Plasmodium falciparum PF3D7_1443100 Uncharacterized protein [Q8IL40]

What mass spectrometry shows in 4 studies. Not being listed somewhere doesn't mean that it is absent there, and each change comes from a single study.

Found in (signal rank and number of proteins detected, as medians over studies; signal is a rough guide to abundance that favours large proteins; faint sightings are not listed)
- cultured cells (Plasmodium falciparum with Homo sapiens) [rank 940 of 2500 (1 study)]
- gametocytes [rank 1700 of 4300 (1 study)]
- cultured cells [rank 2100 of 3800 (2 studies, 1800 to 2400)]
- asexual blood stage (Plasmodium falciparum with Homo sapiens) [rank 3000 of 5900 (1 study)]

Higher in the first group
- GID2 knockout vs wild type — Plasmodium falciparum parasites in cultured human red blood cells, whole cell lysate — 2x (n=5)